Acid beta-fructofuranosidase 4, vacuolar (BFRUCT4), Arabidopsis thaliana

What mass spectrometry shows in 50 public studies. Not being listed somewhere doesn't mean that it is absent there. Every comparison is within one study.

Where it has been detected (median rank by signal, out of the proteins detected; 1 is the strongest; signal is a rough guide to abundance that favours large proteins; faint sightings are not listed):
- leaf epidermis [no. 310 of 3700 (1 study)]
- leaf epidermis (Arabidopsis thaliana with Fusarium graminearum) [no. 320 of 3600 (1 study)]
- root [no. 800 of 4800 (7 studies, 130 to 1500)]
- rosette [no. 780 of 3800 (3 studies, 650 to 1500)]
- whole plant [no. 940 of 4600 (5 studies, 670 to 980)]
- leaf [no. 850 of 2800 (11 studies, middle half 550 to 1200)]
- seedling [no. 1100 of 3900 (18 studies, middle half 820 to 1400)]
- seedling (Arabidopsis thaliana with Actinacidiphila bryophytorum) [no. 910 of 2400 (1 study)]
- seedling (Arabidopsis thaliana with Actinacidiphila cocklensis) [no. 970 of 2400 (1 study)]
- shoot [no. 1500 of 4100 (6 studies, 190 to 2200)]
- seed [no. 4400 of 7800 (1 study)]

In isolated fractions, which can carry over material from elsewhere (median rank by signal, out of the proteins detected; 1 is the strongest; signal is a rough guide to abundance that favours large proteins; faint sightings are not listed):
- leaf apoplast, apoplastic fluid (Arabidopsis thaliana with Albugo laibachii) [no. 160 of 2000 (1 study)]
- leaf apoplast, apoplastic fluid [no. 160 of 1800 (1 study)]
- hypocotyl, cytosol [no. 220 of 2900 (1 study)]
- leaf apoplast, apoplastic fluid (Arabidopsis thaliana with Albugo candida) [no. 240 of 2000 (1 study)]
- leaf, apoplastic fluid [no. 260 of 1300 (1 study)]
- pollen, mitochondria [no. 220 of 880 (1 study)]

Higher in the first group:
- leaves of hydroponically grown Arabidopsis thaliana plants carrying dexamethasone-inducible Agrobacterium ipt (DEX:IPT); cold (5 °C, 7 days) at low light vs 20 °C at standard light, both with dexamethasone: 3×
- leaves of hydroponically grown Arabidopsis thaliana plants carrying dexamethasone-inducible Agrobacterium ipt (DEX:IPT); cold (5 °C, 7 days) in the dark vs 20 °C at standard light, both with dexamethasone: 2.7×
- seeds of Arabidopsis thaliana accession Col-0; imbibed (48 h) vs freshly harvested seeds, polysomal fraction: 8.1× (n=3)
- 3-day-old Arabidopsis thaliana seedlings; heterozygous uS10c deletion vs wild type: 1.6× (n=3)
- Arabidopsis thaliana Col-0 plants; carbon starvation vs control with carbon: 2× (n=4)
- Arabidopsis thaliana plants; carbon starvation vs control with carbon, in atg5 knockout: 2.7× (n=4)
- Arabidopsis thaliana plants; carbon starvation vs control with carbon, in atg7 knockout: 2.5× (n=4)
- Arabidopsis thaliana plants; carbon starvation vs control with carbon, in atg8 nine-gene mutant: 2.5× (n=4)

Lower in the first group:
- roots of Arabidopsis thaliana seedlings; G. diazotrophicus PAL5 volatiles (21 days) vs no volatiles: 2.2× (n=3)
- seeds of Arabidopsis thaliana accession Cvi-0 vs seeds of Arabidopsis thaliana accession Col-0; Cvi-0 vs Col-0, imbibed seeds, monosomal fraction: 7.6× (n=3)